USP13 (ubiquitin specific peptidase 13 (isopeptidase T-3)), Sus scrofa

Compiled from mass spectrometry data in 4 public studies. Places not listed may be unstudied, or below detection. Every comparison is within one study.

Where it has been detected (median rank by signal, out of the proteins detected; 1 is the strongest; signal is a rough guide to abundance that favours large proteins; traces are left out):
• pancreatic ductal organoids | #2300 of 8300 (1 study)
• longissimus dorsi muscle | #1800 of 5100 (1 study)
• pituitary gland | #2600 of 6400 (1 study)
• left ventricle | #3000 of 5000 (1 study)
• right ventricle | #3200 of 5000 (1 study)
• right atrium | #3400 of 5200 (1 study)